GCSH, Glycine cleavage system H protein in Equus caballus

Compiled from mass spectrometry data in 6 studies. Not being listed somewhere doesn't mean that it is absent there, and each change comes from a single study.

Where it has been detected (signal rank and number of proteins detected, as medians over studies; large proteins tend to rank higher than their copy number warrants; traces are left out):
• left atrium: rank 470 of 3100 (3 studies, 250 to 1700)
• left ventricle: rank 770 of 3600 (2 studies, 320 to 1200)
• superficial digital flexor tendon: rank 1100 of 4600 (1 study)
• right atrium: rank 1200 of 3900 (2 studies, 460 to 1900)
• deep digital flexor tendon: rank 1200 of 3900 (1 study)
• common digital extensor tendon: rank 1300 of 3800 (1 study)
• right ventricle: rank 1500 of 4600 (1 study)
• articular cartilage: rank 1900 of 3000 (1 study)
• myofibroblasts: rank 2200 of 3200 (1 study)